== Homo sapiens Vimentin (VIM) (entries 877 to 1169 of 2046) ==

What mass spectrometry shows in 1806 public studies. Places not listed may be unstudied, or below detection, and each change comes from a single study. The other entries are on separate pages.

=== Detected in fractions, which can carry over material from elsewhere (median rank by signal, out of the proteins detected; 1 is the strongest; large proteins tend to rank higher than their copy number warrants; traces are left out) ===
• engineered vascular tissue, ECM-enriched extract (guanidine)  #1 of 7800 (1 study)
• foreskin fibroblasts, nucleus  #1 of 4500 (1 study)
• iPSC-derived astrocytes, extracellular vesicles (Homo sapiens with JC polyomavirus)  #1 of 3600 (1 study)
• H1299 cells, nuclear inclusions  #1 of 3300 (1 study)
• U2OS cells, microtubule-enriched residue  #1 of 2800 (1 study)
• fibroblasts, mitochondria  #1 of 2300 (1 study)
• MIA PaCa-2 cells, membranes  #1 of 2300 (1 study)
• pancreatic stellate cells, culture medium  #1 of 2100 (1 study)
• MIA PaCa-2 cells, soluble fraction  #1 of 2000 (1 study)
• iPSC-derived cardiac fibroblast matrix, decellularized extracellular matrix  #2 of 5700 (1 study)
• IMR-90 cells, lysosomes  #1 of 1300 (1 study)
• aorta, anion exchange early peak  #1 of 1200 (1 study)
• cancer-associated myofibroblasts, culture medium  #1 of 1000 (1 study)
• iPSC-derived astrocytes, extracellular vesicles  #2 of 3600 (1 study)
• engineered vascular tissue, soluble extract  #3 of 8100 (1 study)
• IMR-90 cells, insoluble fraction  #3 of 7300 (1 study)
• iPSC-derived astrocytes, culture medium  #2 of 3100 (1 study)
• L363 cells, cell surface  #2 of 3000 (1 study)
• fibroblasts, nucleus (Homo sapiens with Murine respirovirus)  #3 of 6600 (1 study)
• aortic valve, core matrisome extract  #1 of 740 (1 study)
• fibroblasts, nucleus  #3 of 6600 (1 study)
• UM-UC-3 cells, extracellular matrix  #1 of 650 (1 study)
• H1299 cells, extracellular vesicles  #1 of 640 (1 study)
• dental pulp stem cells, culture medium  #2 of 2300 (1 study)
• RPE1 cells, chromatin  #3 of 4600 (1 study)
• PC-3 cells, membranes  #3 of 4600 (1 study)
• cerebral cortex, microvessels  #4 of 6100 (1 study)
• HUVEC, culture medium  #3 of 3100 (1 study)
• fibroblasts, mitochondria-enriched membranes  #3 of 3100 (1 study)
• umbilical vein endothelial cells, mitochondria  #3 of 2900 (1 study)
• umbilical vein endothelial cells, mitochondria (Homo sapiens with Acinetobacter baumannii)  #3 of 2600 (1 study)
• podocytes, integrin adhesion complexes  #1 of 280 (1 study)
• lung cancer cell lines, culture medium  #4 of 4100 (1 study)
• trophectoderm stem cells, nanovesicles  #3 of 2100 (1 study)
• glioblastoma cells, mitochondria-associated membranes  #6 of 7500 (1 study)
• brain microvascular endothelial cells, culture medium  #3 of 1700 (1 study)
• MDA-MB-231 cells, nucleus  #5 of 4600 (1 study)
• rhabdomyosarcoma cells, membranes  #5 of 4500 (1 study)
• fetal cortex cerebroids, soluble ECM fraction  #4 of 2800 (1 study)
• BJ fibroblasts, protein aggregates  #3 of 1500 (1 study)
• dermal fibroblasts, extracellular matrix  #3 of 1400 (1 study)
• myotubes, culture medium  #4 of 2500 (1 study)
• K562 cells, lysosomes  #5 of 3700 (1 study)
• HEK293F cells, nucleus  #6 of 5100 (1 study)
• endothelial cells, soluble fraction  #2 of 530 (1 study)
• RPE-1 cells, culture medium  #1 of 130 (1 study)
• circulating angiogenic cells, culture medium  #3 of 1100 (1 study)
• LN-308 cells, culture medium  #3 of 1100 (1 study)
• MRC-5 cells, membranes  #4 of 1800 (2 studies, 1 to 7)
• trophectoderm stem cells, cell surface  #3 of 1000 (1 study)
• ASC52telo cells, extracellular vesicles  #6 of 3700 (1 study)
• MIA PaCa-2 cells, culture medium  #5 of 2500 (3 studies, 1 to 14)
• lung, soluble fraction  #5 of 2300 (1 study)
• 3D bone model, culture medium  #5 of 2300 (1 study)
• fibroblasts, organelles (Homo sapiens with Murine respirovirus)  #9 of 6700 (1 study)
• adipocytes, mitochondria  #5 of 2000 (1 study)
• pancreatic cancer cell lines, nucleus  #6 of 2800 (1 study)
• HS-5 cells, culture medium  #5 of 1900 (1 study)
• fibroblasts, cytosol  #9 of 6100 (1 study)
• HCA2 fibroblasts, cytosol  #2 of 300 (1 study)
• H1975 cells, culture medium  #4 of 1200 (1 study)
• aorta, anion exchange late peak  #4 of 1200 (1 study)
• coronary artery endothelial cells, nucleus  #4 of 1200 (1 study)
• endothelial cell-pericyte junctions, cell-cell junctions  #3 of 630 (1 study)
• HUVEC, extracellular matrix deposit  #5 of 1700 (1 study)
• breast cancer bone metastatic cells, Dact1 condensates  #4 of 1100 (1 study)
• HEK293T cells, microsomes  #10 of 6400 (1 study)
• breast, extracellular matrix  #3 of 540 (1 study)
• HEK293T cells, polyG inclusions  #3 of 520 (1 study)
• BEAS-2B cells, nucleus  #8 of 3600 (1 study)
• liver, mitochondria  #3 of 480 (1 study)
• HEK293 cells, Sarkosyl-soluble fraction  #8 of 3300 (1 study)
• kidney organoids, cellular fraction  #9 of 4100 (1 study)
• fibroblasts, cytosol (Homo sapiens with Murine respirovirus)  #11 of 5900 (1 study)
• mesenchymal progenitors, culture medium  #2 of 190 (1 study)
• glomerulus, cellular fraction  #7 of 2300 (1 study)
• breast fibroblasts, extracellular vesicles  #5 of 1100 (1 study)
• retina, RIPA buffer extract  #10 of 4600 (1 study)
• umbilical vein endothelial cells, culture medium  #2 of 98 (2 studies, 1 to 2)
• H1703 cells, culture medium  #5 of 1100 (1 study)
• stem cells from human exfoliated deciduous teeth, culture medium  #7 of 2100 (1 study)
• myoblasts, membranes  #9 of 3000 (1 study)
• MEG-01 cells, secretome  #8 of 2300 (1 study)
• adipose-derived mesenchymal stromal cells, culture medium  #5 of 870 (4 studies, 2 to 19)
• aorta, whole extract  #6 of 1200 (1 study)
• dermal fibroblasts, culture medium  #4 of 540 (3 studies, 4 to 7)
• adipocytes, culture medium  #7 of 1600 (1 study)
• umbilical cord mesenchymal stem cells, extracellular vesicles  #2 of 120 (1 study)
• kidney organoids, extracellular matrix  #11 of 3500 (1 study)
• iPSC-derived motor neurons, synaptosomes  #11 of 3300 (1 study)
• H2228 cells, culture medium  #7 of 1300 (1 study)
• J82 cells, extracellular matrix  #4 of 430 (1 study)
• bone marrow mesenchymal stem cells, culture medium  #6 of 760 (2 studies, 2 to 9)
• K562 cells, lysosomal insoluble fraction  #12 of 3600 (1 study)
• fibroblasts, organelles  #18 of 6700 (1 study)
• retina, lysis buffer extract  #15 of 4400 (1 study)
• monocyte-derived macrophages, culture medium  #7 of 930 (1 study)
• atherosclerotic plaque, culture medium  #5 of 470 (1 study)
• KOPN-8 cells, cell surface  #11 of 2100 (1 study)
• bone marrow mesenchymal stromal cells, culture medium  #8 of 1100 (2 studies, 5 to 11)
• MDA-MB-231 cells, mitochondria  #11 of 2100 (1 study)
• H69AR cells, membranes  #7 of 830 (1 study)
• CD4+ T cells, cell surface  #5 of 420 (1 study)
• cerebellum, extracellular matrix  #5 of 390 (1 study)
• SW1573 cells, culture medium  #8 of 970 (1 study)
• MDA-MB-231 cells, membranes  #17 of 4300 (1 study)
• stomach, ultrafiltrate below 10 kDa  #11 of 1700 (1 study)
• placenta, extracellular matrix  #9 of 1100 (1 study)
• lung fibroblasts, extracellular matrix  #8 of 850 (1 study)
• H522 cells, culture medium  #10 of 1300 (1 study)
• anterior tibialis tendon, interfascicular matrix  #3 of 110 (1 study)
• BEAS-2B cells, cytoplasm  #18 of 3800 (1 study)
• mesenchymal stem cells, culture medium  #9 of 950 (1 study)
• HBEC34-KT cells, culture medium  #11 of 1400 (1 study)
• HEK293F cells, cytosol  #16 of 2900 (1 study)
• adipose-derived stem cells, culture medium  #8 of 700 (1 study)
• Achilles tendon, interfascicular matrix  #3 of 95 (1 study)
• BEL-1 cells, cell surface  #15 of 2300 (1 study)
• mesenchymal stromal cells, extracellular vesicles  #15 of 2200 (1 study)
• aortic valve, extracellular vesicles  #10 of 900 (1 study)
• kidney tubulointerstitium, cellular fraction  #15 of 2000 (1 study)
• U2OS cells, SDS-insoluble fraction  #11 of 1000 (1 study)
• lung microvascular endothelial cells, culture medium  #6 of 300 (1 study)
• PANC-1 cells, culture medium  #16 of 2000 (2 studies, 1 to 32)
• appendix, lysosome-enriched fraction  #17 of 2100 (1 study)
• HEp3 xenograft tumor, extracellular matrix (Homo sapiens with Mus musculus)  #5 of 180 (1 study)
• omentum, extracellular matrix  #10 of 730 (1 study)
• U2OS cells, nucleus  #21 of 3100 (1 study)
• skin, cellular extract  #15 of 1500 (1 study)
• amniotic epithelial cells, culture medium  #12 of 890 (1 study)
• WI-26 fibroblasts, culture medium  #18 of 2000 (1 study)
• N/TERT keratinocytes, culture medium  #12 of 740 (1 study)
• bronchial epithelial cells, mucus  #28 of 4000 (1 study)
• colorectal cancer cell lines, culture medium  #29 of 4100 (1 study)
• vascular smooth muscle cells, extracellular matrix  #10 of 480 (1 study)
• HEK293 cells, cytosol  #22 of 2200 (2 studies, 12 to 31)
• RPE1 cells, DNA-protein cross-links  #22 of 2200 (1 study)
• fetal cortex cerebroids, insoluble extracellular matrix fraction  #24 of 2500 (1 study)
• blood vessel organoids, secretome  #11 of 510 (1 study)
• MDA-MB-231 cells, cytosol  #32 of 4200 (1 study)
• musculoskeletal amyloidoma, Congo red-positive regions  #8 of 260 (1 study)
• induced pluripotent stem cells, culture medium  #20 of 1600 (1 study)
• tumoroids, culture medium  #14 of 760 (1 study)
• brain microvascular endothelial cells, extracellular vesicles (Homo sapiens with Escherichia coli)  #18 of 1200 (1 study)
• brain microvascular endothelial cells, extracellular vesicles  #21 of 1500 (3 studies, 11 to 37)
• cancer-associated fibroblasts, culture medium  #26 of 2300 (2 studies, 8 to 43)
• ovary, extracellular matrix-enriched fraction  #8 of 220 (1 study)
• granulosa cells, culture medium  #5 of 85 (1 study)
• HEK293T cells, SDS-insoluble fraction  #9 of 280 (1 study)
• HIPEC cells, extracellular vesicles  #26 of 2200 (1 study)
• cardiac fibroblasts, culture medium  #7 of 160 (1 study)
• dermis, salt-extractable matrix  #14 of 640 (1 study)
• lung adenocarcinoma cell lines, membranes  #26 of 2200 (1 study)
• MDA-MB-231 cells, culture medium  #27 of 2300 (4 studies, 18 to 150)
• T98G cells, culture medium  #12 of 450 (1 study)
• brain microvessels, microvessels  #23 of 1600 (1 study)
• amniotic mesenchymal stem cells, culture medium  #18 of 970 (1 study)
• H1650 cells, culture medium  #16 of 730 (1 study)
• virions (Human betaherpesvirus 5 with Homo sapiens)  #30 of 2300 (2 studies, 24 to 35)
• hippocampus, RIPA buffer extract  #40 of 4200 (1 study)
• liver, RIPA-insoluble fraction  #25 of 1600 (1 study)
• BV-173 cells, cell surface  #32 of 2500 (1 study)
• breast adipose tissue, extracellular vesicles  #31 of 2300 (1 study)
• carotid atherosclerotic plaque, extracellular vesicles  #20 of 980 (2 studies, 18 to 23)
• N/TERT keratinocytes, cell surface  #35 of 2800 (1 study)
• osteochondral explant culture medium, culture medium  #14 of 450 (1 study)
• OVCAR-8 cells, cell surface  #24 of 1300 (1 study)
• glioblastoma CUSA fluid, <10 kDa fraction  #5 of 57 (1 study)
• CD14+ monocytes, cell surface  #15 of 500 (1 study)
• fetal cortex cerebroids, cellular CHAPS-soluble fraction  #35 of 2700 (1 study)
• skin, soluble ECM extract  #18 of 700 (1 study)
• IMR-90 cells, soluble fraction  #59 of 7100 (1 study)
• glomerulus, extracellular matrix-enriched fraction  #23 of 1100 (1 study)
• U251 cells, culture medium  #10 of 200 (1 study)
• HEK293F cells, microsomes  #42 of 3500 (1 study)
• brain, extracellular matrix  #25 of 1200 (1 study)
• hBMSC-TERT cells, culture medium  #10 of 180 (1 study)
• palmar fascia, culture medium  #9 of 140 (1 study)
• BLaER1 cells, chromatin  #53 of 4800 (1 study)
• Huh7 cells, culture medium  #29 of 1400 (1 study)
• SH-SY5Y cells, cell surface  #37 of 2300 (1 study)
• HIPEC cells, extracellular vesicles (Homo sapiens with Human betaherpesvirus 5)  #37 of 2300 (1 study)
• RPMI 8226 cells, cell surface  #43 of 2900 (2 studies, 31 to 55)
• A549 cells, early endosomes (Homo sapiens with Influenza A virus)  #69 of 7400 (1 study)
• T24 cells, extracellular matrix  #24 of 880 (1 study)
• ARPE-19 cells, early endosomes  #41 of 2600 (1 study)
• AMO-1 cells, cell surface  #42 of 2600 (3 studies, 16 to 160)
• pancreatic ductal adenocarcinoma cells, secretome  #46 of 3100 (1 study)
• AC16 cells, extracellular vesicles  #38 of 2000 (1 study)
• brain tumor, extracellular matrix  #16 of 340 (1 study)
• HEK293 cells, exported nanoparticle-condensate complexes  #44 of 2500 (1 study)
• MDA-MB-231 cells, sheddome supernatant  #40 of 2100 (1 study)
• lung, insoluble fraction  #33 of 1400 (1 study)
• liver, low-speed pellet  #54 of 3600 (1 study)
• lung scaffold, decellularized extracellular matrix  #20 of 480 (1 study)
• RS4;11 cells, cell surface  #48 of 2600 (1 study)
• myeloma plasma cells, cell surface  #42 of 2000 (1 study)
• MT-2 cells, culture medium (Homo sapiens with human T-lymphotropic virus 1)  #27 of 830 (1 study)
• nasal epithelial cells, mucus  #60 of 4000 (1 study)
• CD8+ T cells, extracellular vesicles  #23 of 580 (1 study)
• IMR-90 cells, culture medium  #16 of 270 (1 study)
• EBV B lymphoblastoid cells, cell surface  #51 of 2700 (1 study)
• SEM cells, cell surface  #48 of 2400 (1 study)
• spinal cord, insoluble fraction  #26 of 690 (1 study)
• hemodialysis filter membrane eluate, eluate  #32 of 1000 (1 study)
• fallopian tube, extracellular matrix-enriched fraction  #11 of 120 (1 study)
• kidney tubulointerstitium, extracellular matrix-enriched fraction  #39 of 1500 (1 study)
• SUM159PT cells, lipid droplets  #25 of 620 (1 study)
• 3D airway model, culture medium  #7 of 48 (1 study)
• cerebral organoids, extracellular vesicles  #36 of 1300 (1 study)
• fibroblasts, culture medium  #23 of 510 (2 studies, 11 to 35)
• articular cartilage explants, culture medium  #22 of 460 (1 study)
• primary NK cells, extracellular vesicles  #43 of 1700 (1 study)
• vascular smooth muscle cells, extracellular vesicles  #50 of 2300 (2 studies, 11 to 89)
• U937-derived macrophages, culture medium  #14 of 180 (1 study)
• spinal cord, synaptoneurosomes  #79 of 5500 (1 study)
• hippocampus, extracellular matrix  #24 of 500 (1 study)
• SH-SY5Y cells, plasma membrane  #73 of 4600 (1 study)
• Wharton's jelly mesenchymal stem cells, culture medium  #12 of 120 (1 study)
• glioblastoma cells, culture medium  #53 of 2300 (2 studies, 5 to 100)
• placental mesenchymal stromal cells, extracellular vesicles  #33 of 880 (1 study)
• prefrontal cortex, extracellular matrix  #21 of 350 (1 study)
• pancreatic cancer cell lines, culture medium  #62 of 2900 (2 studies, 8 to 120)
• HEK293T cells, culture medium  #45 of 1600 (1 study)
• NLF cells, plasma membrane  #76 of 4300 (1 study)
• SUP-B15 cells, cell surface  #56 of 2300 (1 study)
• Achilles tendon, fascicles  #9 of 59 (1 study)
• REH cells, cell surface  #56 of 2300 (1 study)
• K562 cells, NP-40-soluble fraction  #87 of 5400 (1 study)
• HEK293T cells, FUS droplets  #58 of 2400 (1 study)
• CD138+ myeloma plasma cells, cell surface  #27 of 510 (1 study)
• MDA-MB-231 cells, perchloric acid-soluble fraction  #28 of 540 (1 study)
• Huh7 cells, cytoplasm  #92 of 5700 (1 study)
• wound fluid, peptides below 30 kDa  #13 of 110 (1 study)
• neutrophils, neutrophil extracellular traps  #25 of 400 (2 studies, 13 to 37)
• subventricular zone, extracellular matrix  #33 of 700 (1 study)
• HEK293F cells, cytoplasm  #98 of 5700 (1 study)
• REH cells, nucleus  #48 of 1400 (1 study)
• U2OS cells, mitochondria-enriched membranes  #84 of 3900 (1 study)
• placenta, culture medium  #30 of 490 (1 study)
• anterior tibialis tendon, fascicles  #12 of 78 (1 study)
• MM.1S cells, cell surface  #75 of 2900 (1 study)
• hippocampus, lysis buffer extract  #92 of 4300 (1 study)
• wound fluid, peptide fraction (<30 kDa filtrate)  #42 of 840 (1 study)
• PC-3 cells, extracellular vesicles  #87 of 3600 (1 study)
• aorta, heparin cation exchange peak  #63 of 1900 (1 study)
• cerebral cortex, insoluble fraction  #51 of 1200 (1 study)
• THP-1 macrophages, culture medium  #46 of 970 (3 studies, 10 to 52)
• SK-N-AS cells, plasma membrane  #99 of 4400 (1 study)
• Jurkat cells, extracellular vesicles  #100 of 4600 (1 study)
• melanoma cells, 40S ribosomal subunits  #33 of 460 (1 study)
• NCCIT cells, membranes  #90 of 3400 (1 study)
• 786-O cells, extracellular vesicles  #41 of 690 (1 study)
• U2OS cells, mitochondrial membranes  #96 of 3600 (1 study)
• prostate cancer cells, culture medium  #46 of 830 (1 study)
• U2OS cells, mitochondria  #74 of 2100 (1 study)
• breast cancer cell lines, culture medium  #62 of 1500 (1 study)
• angular gyrus, sarkosyl-insoluble fraction  #140 of 7500 (1 study)
• Huh7 cells, nucleus  #110 of 4200 (1 study)
• frontal cortex, extracellular matrix  #50 of 900 (1 study)
• CD4+ T cells, extracellular vesicles  #54 of 1000 (1 study)
• brain, total lysate  #56 of 1100 (1 study)
• angular gyrus, Sarkosyl-soluble fraction  #110 of 4000 (1 study)
• NCI-H358 cells in decellularized lung scaffold, extracellular matrix extract (Homo sapiens with Rattus norvegicus)  #94 of 3000 (1 study)
• keratinocytes, integrin adhesion complexes  #67 of 1500 (1 study)
• HEK293 cells, polysome fractions 9-10  #95 of 2900 (1 study)
• MDA-MB-231 cells, extracellular vesicles  #68 of 1500 (8 studies, middle half 54 to 80)
• regulatory T cells, extracellular vesicles  #52 of 840 (1 study)
• HEK293 cells, polysome fractions 11-20  #86 of 2300 (1 study)
• natural killer cells, extracellular vesicles  #48 of 700 (1 study)
• ARH-77 cells, cell surface  #91 of 2500 (1 study)
• NALM-6 cells, SMA-resistant membranes  #44 of 580 (1 study)
• A549 cells, late endosomes (Homo sapiens with Influenza A virus)  #160 of 7200 (1 study)
• TOM-1 cells, cell surface  #90 of 2300 (1 study)
• endometrial stromal cells, culture medium  #36 of 340 (2 studies, 9 to 62)
• fimbria, extracellular matrix-enriched fraction  #21 of 110 (1 study)
• stomach, ultrafiltrate fraction (<10 kDa)  #40 of 410 (1 study)
• NCI-H358 tumoroids, extracellular matrix extract  #99 of 2500 (1 study)
• KBM-7 cells, chromatin  #120 of 3200 (1 study)
• HEK293 cells, mitochondria  #110 of 2900 (7 studies, 40 to 170)
• parietal cortex, extracellular matrix  #51 of 590 (1 study)
• endothelial cells, insoluble aggregate fraction  #20 of 90 (1 study)
• KE-37 cells, centrosomes  #120 of 3000 (1 study)
• HCC4011 cells, culture medium  #62 of 850 (1 study)
• dermis, guanidine-extractable matrix  #25 of 140 (1 study)
• bronchoalveolar lavage fluid, depleted of abundant proteins  #90 of 1700 (1 study)
• OMM2.5 cells, extracellular vesicles  #88 of 1600 (1 study)
• cardiac progenitor cells, extracellular vesicles  #69 of 960 (2 studies, 48 to 90)
• trophectoderm stem cells, extracellular vesicles  #110 of 2300 (1 study)
• MOLM-13 cells, mitochondria  #100 of 2100 (1 study)
• PANC-1 cells, extracellular vesicles  #120 of 2500 (1 study)
• HEK293T cells, gel filtration complex fractions  #90 of 1500 (1 study)
• pancreatic cancer cells, culture medium  #84 of 1300 (1 study)